**AATP1 (ADP,ATP carrier protein 1, chloroplastic), Arabidopsis thaliana**

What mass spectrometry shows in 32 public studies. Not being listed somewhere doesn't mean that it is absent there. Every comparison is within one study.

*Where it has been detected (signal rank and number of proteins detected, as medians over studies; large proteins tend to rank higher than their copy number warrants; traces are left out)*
* seed [rank 860 of 7800 (1 study)]
* leaf [rank 1200 of 3100 (3 studies, 960 to 2000)]
* rosette [rank 1500 of 4600 (2 studies, 1400 to 1600)]
* shoot [rank 1500 of 4400 (5 studies, 350 to 2600)]
* seedling (Arabidopsis thaliana with Actinacidiphila bryophytorum) [rank 1200 of 2400 (1 study)]
* leaf epidermis [rank 1500 of 3700 (1 study)]
* root [rank 2000 of 5700 (6 studies, 590 to 2900)]
* seedling (Arabidopsis thaliana with Actinacidiphila cocklensis) [rank 1300 of 2400 (1 study)]
* leaf epidermis (Arabidopsis thaliana with Fusarium graminearum) [rank 1700 of 3600 (1 study)]
* seedling [rank 2000 of 3800 (11 studies, middle half 1700 to 2600)]
* whole plant [rank 2500 of 5600 (4 studies, 1300 to 7200)]
* dry seed [rank 1800 of 2800 (1 study)]

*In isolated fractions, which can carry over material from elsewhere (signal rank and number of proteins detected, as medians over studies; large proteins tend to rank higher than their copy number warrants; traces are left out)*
* inflorescence, nuclei-enriched extract [rank 310 of 3200 (1 study)]
* seed, polysomes [rank 700 of 5300 (1 study)]
* root, plasma membrane [rank 690 of 4800 (1 study)]
* seed, monosomes [rank 1500 of 6300 (1 study)]

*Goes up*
* rosette leaves of 7-week-old Arabidopsis thaliana Col-0 plants grown in short days | gnat7 knockout vs wild type | 2.3× (n=4)
* whole seedlings of Arabidopsis thaliana Col-0 grown 3 days in the dark | 24 h white light vs 0 h (etiolated) | 1.9× (n=3)
* whole seedlings of Arabidopsis thaliana Col-0 grown 3 days in the dark | 48 h white light vs 0 h (etiolated) | 2× (n=3)
* whole seedlings of Arabidopsis thaliana Col-0 grown 3 days in the dark | 72 h white light vs 0 h (etiolated) | 1.6× (n=3)
* whole seedlings of Arabidopsis thaliana Col-0 grown 3 days in the dark | 96 h white light vs 0 h (etiolated) | 1.8× (n=3)
* whole Arabidopsis thaliana plants | var1-1 mutant vs wild type, under cold stress at 12 °C | 2.4× (n=3)
* Arabidopsis thaliana plants | nitrogen starvation vs control with nitrogen, in atg5 knockout | 1.6× (n=4)